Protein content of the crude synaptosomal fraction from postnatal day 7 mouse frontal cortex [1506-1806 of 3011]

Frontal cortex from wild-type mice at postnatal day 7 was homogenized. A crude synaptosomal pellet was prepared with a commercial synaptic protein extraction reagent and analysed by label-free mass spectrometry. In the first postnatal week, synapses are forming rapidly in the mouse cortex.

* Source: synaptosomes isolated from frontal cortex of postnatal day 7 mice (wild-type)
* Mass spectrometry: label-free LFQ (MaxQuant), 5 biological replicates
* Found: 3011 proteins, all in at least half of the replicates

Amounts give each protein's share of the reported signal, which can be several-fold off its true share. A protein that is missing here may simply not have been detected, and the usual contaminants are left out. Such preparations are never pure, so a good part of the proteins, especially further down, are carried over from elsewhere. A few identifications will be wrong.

Peptidyl-prolyl cis-trans isomerase NIMA-interacting 4 (Pin4): 90 ppm; Proteasome activator complex subunit 1 (Psme1): 90 ppm; Prefoldin subunit 3 (Vbp1): 89 ppm; Protein enabled homolog (Enah): 89 ppm; Partner of Y14 and mago (Pym1): 89 ppm; E3 ubiquitin-protein ligase TRIM32 (Trim32): 89 ppm; Mannosyl-oligosaccharide glucosidase (Mogs): 89 ppm; Hydroxysteroid dehydrogenase-like protein 2 (Hsdl2): 89 ppm; Radixin (Rdx): 89 ppm; ERI1 exoribonuclease 3 (Eri3): 89 ppm; EH domain-containing protein 3 (Ehd3): 89 ppm; Exocyst complex component 4 (Exoc4): 88 ppm; ELAV-like protein 1 (Elavl1): 88 ppm; Ras association (RalGDS/AF-6) and pleckstrin homology domains 1 (Raph1): 88 ppm; N-chimaerin (Chn1): 88 ppm; CAP-Gly domain-containing linker protein 1 (Clip1): 88 ppm; Aminoacyl tRNA synthase complex-interacting multifunctional protein 2 (Aimp2): 88 ppm; Pyrroline-5-carboxylate reductase 3 (Pycr3): 88 ppm; Actin-related protein 10 (Actr10): 88 ppm; Endoplasmic reticulum junction formation protein lunapark (Lnpk): 88 ppm; Calmodulin-regulated spectrin-associated protein 2 (Camsap2): 88 ppm; Programmed cell death protein 6 (Pdcd6): 88 ppm; Small ribosomal subunit protein mS39 (Ptcd3): 88 ppm; Glycine amidinotransferase, mitochondrial (Gatm): 88 ppm.
Large ribosomal subunit protein uL4m (Mrpl4): 88 ppm; 1-acyl-sn-glycerol-3-phosphate acyltransferase delta (Agpat4): 88 ppm; Membrane-associated phosphatidylinositol transfer protein 1 (Pitpnm1): 88 ppm; Numb-like protein (Numbl): 87 ppm; Progranulin (Grn): 87 ppm; Mitochondrial inner membrane m-AAA protease component AFG3L2 (Afg3l2): 87 ppm; Astrocytic phosphoprotein PEA-15 (Pea15): 87 ppm, seen in 3 of 5; Trafficking protein particle complex subunit 3 (Trappc3): 87 ppm; NEDD8-activating enzyme E1 catalytic subunit (Uba3): 87 ppm; Small ribosomal subunit protein uS17m (Mrps17): 87 ppm; Inositol polyphosphate 1-phosphatase (Inpp1): 87 ppm; Spastin (Spast): 87 ppm; Ubiquitin-like-conjugating enzyme ATG3 (Atg3): 87 ppm; Leukotriene A-4 hydrolase (Lta4h): 87 ppm; Roundabout homolog 2 (Robo2): 87 ppm; Mitochondrial fission regulator 1-like (Mtfr1l): 87 ppm; Protein TANC2 (Tanc2): 87 ppm; Twinfilin-1 (Twf1): 86 ppm; Tyrosine-protein kinase CSK (Csk): 86 ppm; Retinaldehyde-binding protein 1 (Rlbp1): 86 ppm; Ephrin-B3 (Efnb3): 86 ppm; Astrotactin-1 (Astn1): 86 ppm, seen in 4 of 5; Ras-related protein Rap-1A (Rap1a): 86 ppm; Pyridoxal phosphate homeostasis protein (Plpbp): 86 ppm.
Transmembrane protein 132A (Tmem132a): 86 ppm; Protein LYRIC (Mtdh): 86 ppm; Exportin-1 (Xpo1): 86 ppm; SUMO-conjugating enzyme UBC9 (Ube2i): 86 ppm; ELMO domain-containing protein 1 (Elmod1): 85 ppm; Myosin-9 (Myh9): 85 ppm; Syntaxin-5 (Stx5): 85 ppm; ATP-dependent RNA helicase DDX3Y (Ddx3y): 85 ppm; DCN1-like protein 1 (Dcun1d1): 85 ppm; Interleukin enhancer-binding factor 2 (Ilf2): 85 ppm; Medium-chain acyl-CoA ligase ACSF2, mitochondrial (Acsf2): 85 ppm; Protocadherin-19 (Pcdh19): 85 ppm; Glycerol-3-phosphate phosphatase (Pgp): 85 ppm; Anamorsin (Ciapin1): 85 ppm; Diacylglycerol kinase epsilon (Dgke): 85 ppm; Tumor protein D54 (Tpd52l2): 85 ppm; Teneurin-2 (Tenm2): 85 ppm; Exocyst complex component 7 (Exoc7): 85 ppm; Ras-related protein Rab-8B (Rab8b): 85 ppm; Plexin-A3 (Plxna3): 85 ppm; Transmembrane protein 14C (Tmem14c): 84 ppm, seen in 4 of 5; Tumor protein p63-regulated gene 1-like protein (Tprg1l): 84 ppm; Protein GOLM2 (Golm2): 84 ppm; KH domain-containing, RNA-binding, signal transduction-associated protein 1 (Khdrbs1): 84 ppm.
Delta and Notch-like epidermal growth factor-related receptor (Dner): 84 ppm; Acyl-CoA 6-desaturase (Fads2): 84 ppm; Prostamide/prostaglandin F synthase (Prxl2b): 84 ppm; Transthyretin (Ttr): 84 ppm; Rap1 GTPase-activating protein 1 (Rap1gap): 84 ppm; Lamin-B1 (Lmnb1): 84 ppm; Heterogeneous nuclear ribonucleoprotein Q (Hnrnpr): 84 ppm; Sorting nexin-6 (Snx6): 83 ppm; Adenylosuccinate lyase (Adsl): 83 ppm; H(+)/Cl(-) exchange transporter 3 (Clcn3): 83 ppm, seen in 4 of 5; Mitochondrial import inner membrane translocase subunit TIM44 (Timm44): 83 ppm; COP9 signalosome complex subunit 6 (Cops6): 83 ppm; Ephexin-1 (Ngef): 83 ppm; Inositol-3-phosphate synthase 1 (Isyna1): 83 ppm; MAP7 domain-containing protein 1 (Map7d1): 83 ppm; Protein LSM12 (Lsm12): 83 ppm, seen in 3 of 5; Adenosine kinase (Adk): 83 ppm; Rho GTPase-activating protein 23 (Arhgap23): 82 ppm; Mapk-regulated corepressor-interacting protein 1 (Mcrip1): 82 ppm, seen in 4 of 5; 3-hydroxyisobutyrate dehydrogenase, mitochondrial (Hibadh): 82 ppm; S-adenosylmethionine synthase isoform type-2 (Mat2a): 82 ppm; COP9 signalosome complex subunit 2 (Cops2): 82 ppm; Transport and Golgi organization protein 1 homolog (Mia3): 82 ppm; Protein rogdi homolog (Rogdi): 82 ppm.
Malignant T-cell-amplified sequence 1 (Mcts1/Mcts2): 82 ppm; Enoyl-[acyl-carrier-protein] reductase, mitochondrial (Mecr): 82 ppm; ADP-ribose glycohydrolase MACROD2 (Macrod2): 82 ppm; Protein Hook homolog 3 (Hook3): 82 ppm; Charged multivesicular body protein 5 (Chmp5): 82 ppm; Cadherin-11 (Cdh11): 82 ppm; Choline transporter-like protein 2 (Slc44a2): 82 ppm; 4-trimethylaminobutyraldehyde dehydrogenase (Aldh9a1): 82 ppm; Nuclear distribution protein nudE-like 1 (Ndel1): 82 ppm; Enolase-phosphatase E1 (Enoph1): 82 ppm; Ras-related protein Rab-23 (Rab23): 81 ppm; Rho-associated protein kinase 2 (Rock2): 81 ppm; 2-amino-3-ketobutyrate coenzyme A ligase, mitochondrial (Gcat): 81 ppm; Hydroxymethylglutaryl-CoA lyase, mitochondrial (Hmgcl): 81 ppm; GDP-L-fucose synthase (Gfus): 81 ppm; NAD-dependent protein deacetylase sirtuin-2 (Sirt2): 81 ppm; Protein VAC14 homolog (Vac14): 81 ppm; Protein FAM98A (Fam98a): 81 ppm; Protocadherin 7 (Pcdh7): 81 ppm; FAS-associated factor 2 (Faf2): 81 ppm; eIF5-mimic protein 1 (Bzw2): 81 ppm; Vacuolar protein sorting-associated protein 51 homolog (Vps51): 81 ppm; Serine/threonine-protein phosphatase 6 catalytic subunit (Ppp6c): 81 ppm; Adipocyte-related X-chromosome expressed sequence 2 (Arxes2/Arxes1): 80 ppm, seen in 4 of 5.
Dedicator of cytokinesis protein 3 (Dock3): 80 ppm; NADH dehydrogenase [ubiquinone] 1 beta subcomplex subunit 5, mitochondrial (Ndufb5): 80 ppm; Nardilysin (Nrdc): 80 ppm; Ceramide synthase 1 (Cers1): 80 ppm; RAC-alpha serine/threonine-protein kinase (Akt1): 80 ppm; Inosine-5'-monophosphate dehydrogenase 1 (Impdh1): 80 ppm; Ras-related protein R-Ras2 (Rras2): 80 ppm; Synergin gamma (Synrg): 80 ppm; Protein phosphatase 1G (Ppm1g): 80 ppm; Tudor and KH domain-containing protein (Tdrkh): 80 ppm; Neurofibromin (Nf1): 80 ppm; Formin-binding protein 1-like (Fnbp1l): 80 ppm; NADH dehydrogenase [ubiquinone] 1 beta subcomplex subunit 11, mitochondrial (Ndufb11): 80 ppm; SH3 and multiple ankyrin repeat domains protein 1 (Shank1): 80 ppm; Epsin-1 (Epn1): 80 ppm; NACHT and WD repeat domain-containing protein 2 (Nwd2): 80 ppm; Dolichyl-diphosphooligosaccharide--protein glycosyltransferase subunit TUSC3 (Tusc3): 79 ppm; Histone lysine acetyltransferase CREBBP (Crebbp): 79 ppm, seen in 4 of 5; Mevalonate kinase (Mvk): 79 ppm; Polyadenylate-binding protein (Pabpc4): 79 ppm; RNA-binding protein Ro60 (RO60): 79 ppm; Dolichyl-diphosphooligosaccharide--protein glycosyltransferase subunit STT3B (Stt3b): 79 ppm; SEC14 domain and spectrin repeat-containing protein 1 (Sestd1): 79 ppm; Ataxin-2-like protein (Atxn2l): 79 ppm.
Serine/arginine-rich splicing factor 5 (Srsf5): 79 ppm; Golgin subfamily A member 2 (Golga2): 79 ppm; Probable phospholipid-transporting ATPase IIA (Atp9a): 79 ppm; Tumor protein p53-inducible protein 11 (Trp53i11): 79 ppm, seen in 4 of 5; Heme-binding protein 1 (Hebp1): 79 ppm; Dynein light chain Tctex-type 3 (Dynlt3): 78 ppm; Coronin-2A (Coro2a): 78 ppm, seen in 4 of 5; CCA tRNA nucleotidyltransferase 1, mitochondrial (Trnt1): 78 ppm; Sorting nexin-4 (Snx4): 78 ppm; WW domain-binding protein 2 (Wbp2): 78 ppm, seen in 4 of 5; Protein phosphatase 1H (Ppm1h): 78 ppm; Triple functional domain protein (Trio): 78 ppm; Quinone oxidoreductase-like protein 1 (Cryzl1): 78 ppm; Fatty acyl-CoA reductase 1 (Far1): 78 ppm; Thymosin beta-4 (Tmsb4x): 78 ppm; RAC-gamma serine/threonine-protein kinase (Akt3): 78 ppm; Disabled homolog 2-interacting protein (Dab2ip): 77 ppm; N-alpha-acetyltransferase 10 (Naa10/Naa11): 77 ppm, seen in 4 of 5; Methionine aminopeptidase 1 (Metap1): 77 ppm; Vacuolar protein sorting-associated protein 45 (Vps45): 77 ppm; Protein phosphatase 1B (Ppm1b): 77 ppm; Persulfide dioxygenase ETHE1, mitochondrial (Ethe1): 77 ppm; CDC42 small effector protein 2 (Cdc42se2): 77 ppm; Protein phosphatase 1A (Ppm1a): 77 ppm.
Signal peptide peptidase (Hm13): 77 ppm, seen in 3 of 5; MAP kinase-activating death domain protein (Madd): 77 ppm; Ephrin type-B receptor 2 (Ephb2): 77 ppm; Acylphosphatase-1 (Acyp1): 77 ppm; Cullin-2 (Cul2): 77 ppm; Mannose-6-phosphate isomerase (Mpi): 77 ppm; UBX domain-containing protein 6 (Ubxn6): 77 ppm; Syntaxin-6 (Stx6): 77 ppm; Protein sel-1 homolog 1 (Sel1l): 77 ppm; Cysteine--tRNA ligase, cytoplasmic (Cars1): 76 ppm; Delta-1-pyrroline-5-carboxylate dehydrogenase, mitochondrial (Aldh4a1): 76 ppm; CUGBP Elav-like family member 4 (Celf4): 76 ppm; Hippocalcin-like protein 4 (Hpcal4): 76 ppm; Cysteine and glycine-rich protein 2 (Csrp2): 76 ppm; Ferrochelatase, mitochondrial (Fech): 76 ppm; Tripartite motif-containing protein 46 (Trim46): 76 ppm; Kinesin-like protein KIF3B (Kif3b): 76 ppm; ATP-binding cassette sub-family F member 1 (Abcf1): 76 ppm; Long-chain-fatty-acid--CoA ligase 1 (Acsl1): 76 ppm; DnaJ homolog subfamily A member 3, mitochondrial (Dnaja3): 75 ppm; Vacuolar protein sorting-associated protein 53 homolog (Vps53): 75 ppm; Serine/threonine-protein phosphatase 6 regulatory subunit 3 (Ppp6r3): 75 ppm; Double-stranded RNA-binding protein Staufen homolog 2 (Stau2): 75 ppm; ATP-dependent RNA helicase DHX15 (Dhx15): 75 ppm.
TBC domain-containing protein kinase-like protein (Tbck): 75 ppm, seen in 4 of 5; Quinone oxidoreductase (Cryz): 75 ppm; TIP41-like protein (Tiprl): 75 ppm; Neurocalcin-delta (Ncald): 75 ppm; Diacylglycerol kinase eta (Dgkh): 74 ppm, seen in 4 of 5; Leucine-rich repeat-containing protein 40 (Lrrc40): 74 ppm; Amyloid beta precursor protein binding family B member 1 (Apbb1): 74 ppm; Dystonin (Dst): 74 ppm; Rab GTPase-activating protein 1 (Rabgap1): 74 ppm; Isoleucine--tRNA ligase, mitochondrial (Iars2): 74 ppm; Ribose-phosphate pyrophosphokinase 2 (Prps2): 74 ppm; Double-stranded RNA-binding protein Staufen homolog 1 (Stau1): 74 ppm; Echinoderm microtubule-associated protein-like 4 (Eml4): 74 ppm; LIM and calponin homology domains-containing protein 1 (Limch1): 74 ppm; Jupiter microtubule associated homolog 2 (Jpt2): 74 ppm; Neurexin-3 (Nrxn3): 74 ppm; Tetratricopeptide repeat protein 1 (Ttc1): 74 ppm; Adenomatous polyposis coli protein (Apc): 74 ppm; Ribose-phosphate pyrophosphokinase 1 (Prps1): 74 ppm; Zyxin (Zyx): 74 ppm; Metabotropic glutamate receptor 7 (Grm7): 74 ppm; Adenylate kinase 2, mitochondrial (Ak2): 74 ppm; Protein FAM98B (Fam98b): 74 ppm; Chondroitin sulfate proteoglycan 4 (Cspg4): 74 ppm.
E3 ubiquitin-protein ligase MYCBP2 (Mycbp2): 73 ppm; Proteasome adapter and scaffold protein ECM29 (Ecpas): 73 ppm; Propionyl-CoA carboxylase alpha chain, mitochondrial (Pcca): 73 ppm; Single-stranded DNA-binding protein, mitochondrial (Ssbp1): 73 ppm; Glutathione hydrolase 7 (Ggt7): 73 ppm; Annexin A7 (Anxa7): 73 ppm; Acyl-coenzyme A thioesterase 1 (Acot1): 73 ppm; Nuclear protein localization protein 4 homolog (Nploc4): 73 ppm; Constitutive coactivator of PPAR-gamma-like protein 1 (FAM120A): 73 ppm; Disintegrin and metalloproteinase domain-containing protein 10 (Adam10): 73 ppm; Mitochondrial import inner membrane translocase subunit Tim13 (Timm13): 73 ppm; CDGSH iron-sulfur domain-containing protein 2 (Cisd2): 73 ppm, seen in 4 of 5; Acidic leucine-rich nuclear phosphoprotein 32 family member B (Anp32b): 73 ppm; Sequestosome-1 (Sqstm1): 73 ppm; Ras-related protein Rab-8A (Rab8a): 73 ppm; Noelin (Olfm1): 73 ppm; Leucine-rich repeat-containing protein 57 (Lrrc57): 72 ppm; Transmembrane protein 256 (Tmem256): 72 ppm, seen in 3 of 5; Transcription elongation regulator 1 (Tcerg1): 72 ppm; Adhesion G protein-coupled receptor L2 (Adgrl2): 72 ppm; Aldehyde dehydrogenase family 3 member A2 (Aldh3a2): 72 ppm; Large ribosomal subunit protein uL3m (Mrpl3): 72 ppm, seen in 4 of 5; Phytanoyl-CoA hydroxylase-interacting protein (Phyhip): 72 ppm; Tubulin-specific chaperone D (Tbcd): 72 ppm.
Syntaxin-8 (Stx8): 72 ppm; Alkyldihydroxyacetonephosphate synthase, peroxisomal (Agps): 72 ppm; Adenylate kinase isoenzyme 5 (Ak5): 72 ppm; Costars family protein ABRACL (Abracl): 72 ppm; YTH domain-containing family protein 2 (Ythdf2): 71 ppm, seen in 4 of 5; Aminopeptidase B (Rnpep): 71 ppm; Epidermal growth factor receptor substrate 15-like 1 (Eps15l1): 71 ppm; Hydroxyacyl-coenzyme A dehydrogenase, mitochondrial (Hadh): 71 ppm; 1-phosphatidylinositol 4,5-bisphosphate phosphodiesterase gamma-1 (Plcg1): 71 ppm; GTPase NRas (Nras): 71 ppm, seen in 4 of 5; Mitochondrial import inner membrane translocase subunit Tim29 (Timm29): 71 ppm; Cdc42 effector protein 4 (Cdc42ep4): 71 ppm; Thioredoxin domain-containing protein 17 (Txndc17): 71 ppm; Alpha-endosulfine (Ensa): 71 ppm, seen in 4 of 5; OL-protocadherin isoform (Pcdh10): 71 ppm; GMP synthase [glutamine-hydrolyzing] (Gmps): 71 ppm; Serine/threonine-protein kinase BRSK1 (Brsk1): 71 ppm; Glutamate receptor ionotropic, NMDA 1 (Grin1): 71 ppm; Oxysterol-binding protein-related protein 8 (Osbpl8): 71 ppm; Mitochondrial 10-formyltetrahydrofolate dehydrogenase (Aldh1l2): 71 ppm; Fermitin family homolog 2 (Fermt2): 70 ppm; N-alpha-acetyltransferase 15, NatA auxiliary subunit (Naa15): 70 ppm; Kinesin heavy chain isoform 5A (Kif5a): 70 ppm; Stromal membrane-associated protein 2 (Smap2): 70 ppm.
S-methyl-5'-thioadenosine phosphorylase (Mtap): 70 ppm; NIF3-like protein 1 (Nif3l1): 70 ppm; Poly(rC)-binding protein 3 (Pcbp3): 70 ppm; BOS complex subunit NCLN (Ncln): 70 ppm; Ribosomal protein eL22-like 1 (Rpl22l1): 70 ppm; Very long-chain specific acyl-CoA dehydrogenase, mitochondrial (Acadvl): 70 ppm; EF-hand domain-containing protein D2 (Efhd2): 70 ppm; YTH domain-containing family protein 3 (Ythdf3): 70 ppm; Cleavage and polyadenylation specificity factor subunit 6 (Cpsf6): 70 ppm; Clathrin interactor 1 (Clint1): 70 ppm; Phospholipase A-2-activating protein (Plaa): 69 ppm; Ras-related protein Rap-2c (Rap2c): 69 ppm, seen in 3 of 5; Mitochondrial glutamate carrier 2 (Slc25a18): 69 ppm; Mitochondrial-processing peptidase subunit alpha (Pmpca): 69 ppm; Mitofusin-2 (Mfn2): 69 ppm; Programmed cell death protein 10 (Pdcd10): 69 ppm, seen in 4 of 5; 26S proteasome non-ATPase regulatory subunit 5 (Psmd5): 69 ppm; Presequence protease, mitochondrial (Pitrm1): 69 ppm; Arylsulfatase A (Arsa): 69 ppm; Protein mago nashi homolog (Magoh/Magohb): 69 ppm; Megakaryocyte-associated tyrosine-protein kinase (Matk): 69 ppm; Transgelin-2 (Tagln2): 69 ppm; Heterogeneous nuclear ribonucleoprotein U-like protein 2 (Hnrnpul2): 69 ppm; 26S proteasome non-ATPase regulatory subunit 9 (Psmd9): 69 ppm.
Elongator complex protein 2 (Elp2): 68 ppm; A-kinase anchor protein 1, mitochondrial (Akap1): 68 ppm; Striatin (Strn): 68 ppm; Regulator of G-protein signaling 7 (Rgs7): 68 ppm; NPC intracellular cholesterol transporter 2 (Npc2): 68 ppm; DNA repair nuclease/redox regulator APEX1 (Apex1): 68 ppm; GPI-anchor transamidase component PIGS (Pigs): 68 ppm; NAC-alpha domain-containing protein 1 (Nacad): 68 ppm; Phospholipid phosphatase-related protein type 1 (Plppr1): 68 ppm; AP-1 complex subunit sigma-1A (Ap1s1): 68 ppm; NADH-ubiquinone oxidoreductase chain 4 (Mtnd4): 68 ppm, seen in 4 of 5; Large ribosomal subunit protein uL10m (Mrpl10): 68 ppm; Vacuolar protein sorting-associated protein 16 homolog (Vps16): 68 ppm.